Stardust, isoform G (sdt), Drosophila melanogaster

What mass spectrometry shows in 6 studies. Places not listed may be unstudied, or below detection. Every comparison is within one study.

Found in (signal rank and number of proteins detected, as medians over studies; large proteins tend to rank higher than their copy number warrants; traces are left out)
  larva	#440 of 5000 (1 study)
  prepupa	#810 of 6900 (1 study)
  head	#1400 of 5300 (3 studies, 1000 to 1400)
  testis	#2200 of 5700 (1 study)

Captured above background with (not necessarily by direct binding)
  anti-BRP immunoprecipitation vs IgG control, in immunoprecipitates from synaptosome preparations of adult Drosophila melanogaster heads: 20x (n=4)